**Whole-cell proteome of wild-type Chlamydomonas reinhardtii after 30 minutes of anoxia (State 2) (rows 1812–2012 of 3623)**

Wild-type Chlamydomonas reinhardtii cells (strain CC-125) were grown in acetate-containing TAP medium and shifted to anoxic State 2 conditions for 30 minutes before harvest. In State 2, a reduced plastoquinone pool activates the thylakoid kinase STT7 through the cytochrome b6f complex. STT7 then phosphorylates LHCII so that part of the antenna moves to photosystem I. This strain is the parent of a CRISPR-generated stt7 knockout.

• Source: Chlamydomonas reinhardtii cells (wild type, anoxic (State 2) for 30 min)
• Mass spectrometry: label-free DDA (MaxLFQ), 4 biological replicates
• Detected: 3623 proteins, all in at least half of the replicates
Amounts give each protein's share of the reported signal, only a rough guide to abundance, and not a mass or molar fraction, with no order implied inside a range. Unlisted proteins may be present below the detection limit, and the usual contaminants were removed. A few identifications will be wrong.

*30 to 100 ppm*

| symbol | name |
| --- | --- |
| CHLRE_01g011300v5 | SCLP50 Serine carboxypeptidase aka Cre01.g011300_4532.1 |
| CHLRE_01g012350v5 | __unknown protein__ aka Cre01.g012350_4532.1 |
| CHLRE_01g013350v5 | __unknown protein__ aka Cre01.g013350_4532.2 |
| CHLRE_01g019850v5 | FTSH3 FtsH-like ATPase/metalloprotease aka Cre01.g019850_4532.1 |
| CHLRE_01g030250v5 | __unknown protein__ |
| CHLRE_01g032600v5 | CGL25 Hydroxyproline O-arabinosyl transferase 1 aka HPAT1 aka Cre01.g032600_4532.2 |
| CHLRE_01g032750v5 | __unknown protein__ aka Cre01.g032750_4532.1 |
| CHLRE_01g033350v5 | ALD2 Aldehyde dehydrogenase aka ALDH22 aka Cre01.g033350_4532.1 |
| CHLRE_01g034000v5 | IPB1 Importin beta aka Cre01.g034000_4532.1 |
| CHLRE_01g055400v5 | __unknown protein__ aka Cre01.g055400_4532.1 |
| CHLRE_02g075150v5 | RPB2 DNA-directed RNA polymerase II, 135 kDa polypeptide aka Cre02.g075150_4532.1 aka Cre02.g075150.t2.1 |
| CHLRE_02g079300v5 | VPS4 AAA-ATPase of VPS4/SKD1 family aka Cre02.g079300_4532.1 |
| CHLRE_02g080350v5 | __unknown protein__ aka Cre02.g080350_4532.1 aka Cre02.g080350_4532.2 |
| CHLRE_02g087600v5 | SNF2-related DNA/RNA helicase aka Cre02.g087600_4532.1 |
| CHLRE_02g088400v5 | DEG1 Deg protease |
| CHLRE_02g095100v5 | CPLD26 conserved expressed protein related to pyridoxamine 5' phosphate oxidase |
| CHLRE_02g095126v5 | DPE2 alpha-1,4-glucanotransferase aka Cre02.g095126_4532.1 |
| CHLRE_02g095400v5 | __unknown protein__ |
| CHLRE_02g098800v5 | __unknown protein__ |
| CHLRE_02g118250v5 | SWIB domain-containing protein |
| CHLRE_02g118300v5 | HEL12 DEAD box ATP-dependent RNA helicase aka Cre02.g118300_4532.1 |
| CHLRE_02g142352v5 | TSH1 Putative histidinyl-tRNA synthetase |
| CHLRE_02g143567v5 | __unknown protein__ aka Cre02.g143567_4532.1 |
| CHLRE_02g143650v5 | __unknown protein__ aka Cre02.g143650_4532.1 |
| CHLRE_02g143667v5 | PLPA9 Plastid lipid associated protein aka Cre32.g802203_4532.1 aka Cre15.g801860_4532.1 aka Cre02.g143667_4532.1 |
| CHLRE_02g145250v5 | RPS27E2 Cytosolic 80S ribosomal protein S27, isoform B aka Cre02.g145250_4532.1 |
| CHLRE_02g146600v5 | AP4M4 Mu4-Adaptin aka Cre02.g146600_4532.1 |
| CHLRE_03g151750v5 | SMP6A Small nuclear ribonucleoprotein, LSm6 (SmF-like) aka Cre03.g151750_4532.1 |
| CHLRE_03g155200v5 | CHM1 Chorismate mutase aka Cre03.g155200_4532.1 aka Cre03.g155200_4532.2 |
| CHLRE_03g155250v5 | __unknown protein__ aka Cre03.g155250_4532.1 |
| CHLRE_03g169150v5 | __unknown protein__ |
| CHLRE_03g171050v5 | GHL1 Glycosyl hydrolase aka Cre03.g171050_4532.1 |
| CHLRE_03g173000v5 | __unknown protein__ aka Cre03.g173000_4532.1 |
| CHLRE_03g175750v5 | __unknown protein__ |
| CHLRE_03g176651v5 | MYSM1 Histone H2A deubiquitinase |
| CHLRE_03g178600v5 | TOP1 DNA topoisomerase I aka Cre03.g178600_4532.1 aka Cre03.g178600_4532.2 |
| CHLRE_03g180250v5 | INO1 Myo-inositol-1-phosphate synthase aka Cre03.g180250_4532.1 |
| CHLRE_03g182600v5 | CPL1 Conserved in the Plant Lineage aka Cre03.g182600_4532.1 aka Cre03.g182600_4532.3 aka Cre03.g182600_4532.4 |
| CHLRE_03g182900v5 | __unknown protein__ aka Cre03.g182900_4532.1 |
| CHLRE_03g183300v5 | __unknown protein__ |
| CHLRE_03g183900v5 | __unknown protein__ aka Cre03.g183900_4532.1 |
| CHLRE_03g184700v5 | __unknown protein__ aka Cre03.g184700_4532.1 |
| CHLRE_03g185500v5 | FAP160 Diphosphoinositol Pentakisphosphate Kinase aka VIP1 aka Cre03.g185500_4532.1 |
| CHLRE_03g186000v5 | __unknown protein__ aka Cre03.g186000_4532.1 |
| CHLRE_03g189500v5 | __unknown protein__ aka Cre03.g189500_4532.1 |
| CHLRE_03g192850v5 | __unknown protein__ |
| CHLRE_03g197350v5 | __unknown protein__ aka CDC5 aka Cre03.g197350_4532.1 |
| CHLRE_03g206929v5 | EGY1 membrane associated metalloprotease involved in chloroplast development aka Cre03.g206929_4532.1 |
| CHLRE_04g221250v5 | __unknown protein__ aka Cre04.g221250_4532.1 |
| CHLRE_04g226050v5 | ARS10 Arylsulfatase |
| CHLRE_05g238687v5 | PHC35 Pherophorin-chlamydomonas homolog 35 |
| CHLRE_05g241100v5 | __unknown protein__ aka Cre05.g241100_4532.2 |
| CHLRE_05g241750v5 | PDK3 Pyruvate dehydrogenase kinase aka Cre05.g241750_4532.2 |
| CHLRE_05g244050v5 | Chlamydomonas specific protein |
| CHLRE_06g250950v5 | U2 snRNP auxiliary factor, small subunit aka Cre06.g250950_4532.1 |
| CHLRE_06g251900v5 | ALB3.1 ALBINO3-like translocon protein |
| CHLRE_06g257850v5 | Phosphoprotein phosphatase 2C-related |
| CHLRE_06g260950v5 | __unknown protein__ aka Cre06.g260950_4532.2 aka Cre06.g260950_4532.3 |
| CHLRE_06g261150v5 | BIO2 Biotin synthase |
| CHLRE_06g267350v5 | __unknown protein__ aka Cre06.g267350_4532.1 |
| CHLRE_06g274500v5 | __unknown protein__ aka Cre06.g274500_4532.1 |
| CHLRE_06g276700v5 | __unknown protein__ |
| CHLRE_06g278154v5 | __unknown protein__ |
| CHLRE_06g278168v5 | __unknown protein__ aka Cre06.g278168_4532.1 |
| CHLRE_06g279500v5 | CPL6 Conserved in the Plant Lineage aka Cre06.g279500_4532.1 |
| CHLRE_06g280650v5 | CGL59 Conserved in the Green Lineage aka Y3IP1 aka Cre06.g280650_4532.1 |
| CHLRE_06g297750v5 | SF3A3 splicing factor 3a, subunit 3 aka Cre06.g297750_4532.1 |
| CHLRE_06g302700v5 | __unknown protein__ |
| CHLRE_06g306550v5 | __unknown protein__ |
| CHLRE_06g306700v5 | __unknown protein__ |
| CHLRE_06g307750v5 | __unknown protein__ aka Cre06.g307750_4532.1 |
| CHLRE_06g308350v5 | Serine/threonine protein phosphatase 6 homolog, metallophosphoesterase |
| CHLRE_06g308750v5 | __unknown protein__ aka Cre06.g308750_4532.1 |
| CHLRE_06g310100v5 | __unknown protein__ aka Cre06.g310100_4532.1 |
| CHLRE_07g313250v5 | __unknown protein__ aka Cre07.g313250_4532.2 aka Cre07.g313250_4532.7 |
| CHLRE_07g313302v5 | __unknown protein__ aka Cre07.g313302_4532.1 |
| CHLRE_07g314650v5 | RECA Chloroplast RecA recombination protein aka RECA1 aka Cre07.g314650_4532.1 |
| CHLRE_07g315350v5 | __unknown protein__ |
| CHLRE_07g330100v5 | GTR25 Oligsaccharyl transferase STT3 subunit aka STT3B aka Cre07.g330100_4532.1 |
| CHLRE_07g336750v5 | __unknown protein__ aka Cre07.g336750_4532.1 |
| CHLRE_07g339050v5 | NSG11 Cofilin/tropomyosin-type actin-binding protein aka Cre07.g339050_4532.1 |
| CHLRE_07g344350v5 | TPP1 Chloroplast thylakoid processing peptidase |
| CHLRE_07g345500v5 | __unknown protein__ |
| CHLRE_07g347100v5 | Putative sugar epimerase aka Cre07.g347100_4532.1 |
| CHLRE_07g348250v5 | __unknown protein__ aka Cre07.g348250_4532.1 |
| CHLRE_07g352800v5 | __unknown protein__ |
| CHLRE_07g354200v5 | GAP2 Glyceraldehyde 3-phosphate dehydrogenase aka Cre07.g354200_4532.1 |
| CHLRE_08g358950v5 | __unknown protein__ |
| CHLRE_08g360550v5 | ERM3 ERD4-related membrane protein aka NIRK1 aka Cre08.g360550_4532.1 |
| CHLRE_08g362650v5 | IFT140 Intraflagellar Transport Protein 140 aka Cre08.g362650_4532.1 |
| CHLRE_08g368900v5 | TSA2 Alanyl-tRNA-synthetase |
| CHLRE_08g370601v5 | __unknown protein__ aka Cre08.g370601_4532.1 |
| CHLRE_08g373250v5 | POA2 20S proteasome alpha subunit B aka Cre08.g373250_4532.3 aka Cre08.g373250_4532.2 aka Cre08.g373250_4532.4 aka Cre08.g373250_4532.5 |
| CHLRE_08g378150v5 | GLD2 Glucose-6-phosphate dehydrogenase |
| CHLRE_08g379800v5 | __unknown protein__ |
| CHLRE_09g390615v5 | FAP12 Lipase Domain Flagellar Associated Protein 12 aka LIP1 aka Cre09.g390615_4532.1 |
| CHLRE_09g390986v5 | __unknown protein__ |
| CHLRE_09g394065v5 | __unknown protein__ aka FAP414 aka Cre09.g394065_4532.1 aka Cre09.g394065.t2.1 |
| CHLRE_09g394621v5 | __unknown protein__ aka Cre09.g394621_4532.1 |
| CHLRE_09g395880v5 | __unknown protein__ |
| CHLRE_09g396326v5 | __unknown protein__ aka Cre09.g396326_4532.1 |
| CHLRE_09g401701v5 | __unknown protein__ aka Cre09.g401701_4532.1 |
| CHLRE_09g403219v5 | RPB5 DNA-directed RNA polymerase II, 23 kDa polypeptide aka Cre09.g403219_4532.1 |
| CHLRE_09g405400v5 | PFP3 Prefoldin molecular chaperone, subunit 1-related protein aka Cre09.g405400_4532.1 |
| CHLRE_10g417950v5 | __unknown protein__ aka Cre10.g417950_4532.1 |
| CHLRE_10g438600v5 | __unknown protein__ |
| CHLRE_10g439350v5 | __unknown protein__ aka Cre10.g439350_4532.1 |
| CHLRE_10g442700v5 | Nucleoside-triphosphatase, RuvB-like protein aka RVB2 aka Cre10.g442700_4532.1 |
| CHLRE_10g444500v5 | __unknown protein__ aka Cre10.g444500_4532.1 |
| CHLRE_10g445050v5 | SLT3 Sodium/sulfate co-transporter |
| CHLRE_10g464600v5 | CAM14 Calmodulin-like protein aka EZY15 aka Cre10.g464600_4532.1 aka Cre10.g464600_4532.2 |
| CHLRE_11g467699v5 | SEC1 Vesicle trafficking protein Sec1 |
| CHLRE_11g468377v5 | __unknown protein__ aka Cre11.g468377_4532.1 aka Cre11.g468377_4532.2 |
| CHLRE_11g476200v5 | __unknown protein__ aka NZF1 aka Cre11.g476200_4532.1 |
| CHLRE_11g479750v5 | SRP54L Similar to Chloroplast SRP54 aka Cre11.g479750_4532.1 |
| CHLRE_11g482600v5 | __unknown protein__ aka Cre11.g482600_4532.1 |
| CHLRE_12g493150v5 | LTO1 Vitamin K epoxide reductase |
| CHLRE_12g494100v5 | Pre-mRNA splicing factor aka Cre12.g494100_4532.1 |
| CHLRE_12g494350v5 | __unknown protein__ aka EMP70 aka Cre12.g494350_4532.1 aka Cre12.g494350_4532.2 |
| CHLRE_12g494550v5 | RNP10 RNA binding protein |
| CHLRE_12g498850v5 | CEP12 Cysteine endopeptidase aka Cre12.g498850_4532.1 |
| CHLRE_12g499800v5 | __unknown protein__ |
| CHLRE_12g500650v5 | RNB2 chloroplast RNase II |
| CHLRE_12g501100v5 | tRNA (uracil-5-)-methyltransferase aka TMU3 aka Cre12.g501100_4532.1 |
| CHLRE_12g501550v5 | __unknown protein__ |
| CHLRE_12g502300v5 | __unknown protein__ aka Cre12.g502300_4532.1 |
| CHLRE_12g503350v5 | __unknown protein__ |
| CHLRE_12g503500v5 | Similar to Golgi apparatus protein 1 aka Cre12.g503500_4532.1 |
| CHLRE_12g504150v5 | NIFU2 Iron-sulfur cluster assembly protein |
| CHLRE_12g507550v5 | OPR3 OctotricoPeptide Repeat Protein aka Cre12.g507550_4532.1 aka Cre12.g507550.t2.1 |
| CHLRE_12g508250v5 | __unknown protein__ aka Cre12.g508250_4532.1 |
| CHLRE_12g513600v5 | __unknown protein__ aka SGTA1 aka Cre12.g513600_4532.1 |
| CHLRE_12g518650v5 | BSD1 3-beta hydroxysteroid dehydrogenase aka Cre12.g518650_4532.1 aka Cre12.g518650_4532.2 |
| CHLRE_12g519900v5 | __unknown protein__ aka Cre12.g519900_4532.1 aka Cre12.g519900_4532.2 |
| CHLRE_12g520650v5 | TLP1 Tubby-like protein aka Cre12.g520650_4532.1 |
| CHLRE_12g522550v5 | FLA8 Kinesin II Motor Protein |
| CHLRE_12g524100v5 | CBP80 mRNA cap-binding protein aka Cre12.g524100_4532.1 |
| CHLRE_12g537550v5 | __unknown protein__ |
| CHLRE_12g538100v5 | Glutathione S-transferase |
| CHLRE_12g541400v5 | __unknown protein__ aka Cre12.g541400_4532.1 |
| CHLRE_12g542850v5 | ARD1 Aci-reductone dioxygenase aka Cre12.g542850_4532.1 |
| CHLRE_12g543100v5 | __unknown protein__ aka Cre12.g543100_4532.2 |
| CHLRE_12g546700v5 | __unknown protein__ aka Cre12.g546700_4532.1 |
| CHLRE_12g548000v5 | __unknown protein__ aka Cre12.g548000_4532.1 |
| CHLRE_12g549450v5 | __unknown protein__ aka Cre12.g549450_4532.2 |
| CHLRE_12g549700v5 | __unknown protein__ aka Cre12.g549700_4532.1 |
| CHLRE_12g555550v5 | __unknown protein__ aka Cre12.g555550_4532.1 |
| CHLRE_12g561000v5 | CYN28 Peptidyl-prolyl cis-trans isomerase, cyclophilin-type |
| CHLRE_13g562550v5 | ARH1 NADP adrenodoxin-like ferredoxin reductase |
| CHLRE_13g565650v5 | __unknown protein__ aka Cre13.g565650_4532.1 |
| CHLRE_13g575900v5 | SERRATE/Ars2 C-terminal domain-containing protein |
| CHLRE_13g578950v5 | __unknown protein__ |
| CHLRE_13g579901v5 | DEG6 Deg protease aka Cre13.g579901_4532.1 |
| CHLRE_13g579950v5 | __unknown protein__ aka Cre13.g579950_4532.1 |
| CHLRE_13g585100v5 | __unknown protein__ aka Cre13.g585100_4532.1 |
| CHLRE_14g610950v5 | PBD1 20S proteasome beta subunit D, type 2 aka Cre14.g610950_4532.1 |
| CHLRE_14g614100v5 | GTR26 Dolichyl-diphosphooligosaccharide-protein glycosyltransferase |
| CHLRE_14g618050v5 | PLAP3 Plastid lipid associated protein aka Cre14.g618050_4532.1 |
| CHLRE_14g630400v5 | __unknown protein__ |
| CHLRE_15g639150v5 | __unknown protein__ |
| CHLRE_16g653700v5 | __unknown protein__ |
| CHLRE_16g656300v5 | DPR1 dihydropicolinate (DAP) reductase |
| CHLRE_16g660800v5 | TIM44 Mitochondrial inner membrane translocase subunit aka Cre16.g660800_4532.1 |
| CHLRE_16g661750v5 | __unknown protein__ aka Cre16.g661750_4532.1 aka Cre16.g661750_4532.2 |
| CHLRE_16g662150v5 | CCB1 conserved protein required for cyt b6 assembly aka Cre16.g662150_4532.1 |
| CHLRE_16g665800v5 | SS4 Soluble starch synthase aka SSS4 aka Cre16.g665800_4532.1 |
| CHLRE_16g674250v5 | SRS10 Serine/arginine-rich pre-mRNA splicing factor aka Cre16.g674250_4532.1 |
| CHLRE_16g674800v5 | __unknown protein__ aka Cre16.g674800_4532.1 |
| CHLRE_16g678851v5 | PSBP2 PsbP-like protein of thylakoid lumen aka Cre16.g678851_4532.1 |
| CHLRE_16g682100v5 | TDR1 Tropine dehydrogenase/reductase aka Cre16.g682100_4532.1 |
| CHLRE_16g682800v5 | __unknown protein__ aka Cre16.g682800_4532.1 aka Cre16.g682800_4532.2 |
| CHLRE_16g683550v5 | __unknown protein__ aka Cre16.g683550_4532.1 |
| CHLRE_16g685400v5 | Short-chain dehydrogenase/reductase aka Cre16.g685400_4532.1 |
| CHLRE_17g699000v5 | PAT1 Phosphate acetyltransferase aka Cre17.g699000_4532.1 |
| CHLRE_17g708250v5 | ARL8 ARF-like GTPase aka Cre17.g708250_4532.1 |
| CHLRE_17g710800v5 | NFU3 iron-sulfur cluster assembly protein aka Cre17.g710800_4532.1 |
| CHLRE_17g715350v5 | __unknown protein__ aka Cre17.g715350_4532.1 |
| CHLRE_17g717000v5 | __unknown protein__ |
| CHLRE_17g725301v5 | __unknown protein__ aka Cre17.g725301_4532.1 |
| CHLRE_17g726850v5 | Similar to Sjogren Syndrome Antigen A2 aka Cre17.g726850_4532.1 |
| CHLRE_17g727300v5 | NFO2 NADH:flavin oxidoreductase/NADH oxidase aka Cre17.g727300_4532.1 aka Cre17.g727300_4532.2 |
| CHLRE_17g729450v5 | CLV2 Voltage-gated chloride channel |
| CHLRE_17g733250v5 | FKB16-4 peptidyl-prolyl cis-trans isomerase, FKBP-type |
| CHLRE_17g735350v5 | FAP164 Ankyrin Repeat Flagellar Associated Protein 164 |
| CHLRE_17g741200v5 | EBP1 Microtubule plus-end binding protein EB1 aka Cre17.g741200_4532.1 |
| CHLRE_17g747247v5 | FAP2 TPR-domain Flagellar Associated Protein 2 |
| CHLRE_19g750247v5 | __unknown protein__ |
| CHLRE_19g751197v5 | __unknown protein__ aka Cre19.g751197_4532.1 |
| Cre03.g156600.t1.2 | __unknown protein__ aka GTRBP1 aka Cre03.g156600_4532.1 |
| Cre03.g188800.t1.1 | Nicotinate phosphoribosyltransferase |
| Cre04.g800432_4532.1 | FTSHI2 Chloroplast-import FtsH-like ATPase |
| Cre06.g257000.t1.2 | SULP3 Sulfate binding protein, component of chloroplast transporter SulP aka Cre06.g257000_4532.1 |
| Cre06.g800594_4532.1 | __unknown protein__ |
| Cre08.g358538.t1.1 | __unknown protein__ aka Cre08.g358538_4532.1 |
| Cre09.g390050.t1.2 | MOL1 Molybdenum cofactor carrier protein aka MOCOCP1 aka Cre09.g390050_4532.1 |
| Cre09.g399030.t1.1 | 4-hydroxyphenylpyruvate dioxygenase aka Cre09.g399030_4532.1 |
| Cre23.g802172_4532.1 | __unknown protein__ aka Cre23.g802172_4532.2 |
| CreCp.g802305_4532.1 | rpoB2 RNA polymerase beta subunit II |
| CreCp.g802320_4532.1 | chlN light-independent protochlorophyllide reductase subunit N |
| CreCp.g802335_4532.1 | rpoC1 RNA polymerase beta' chain |
| IFT25 | Intraflagellar transport protein 25 |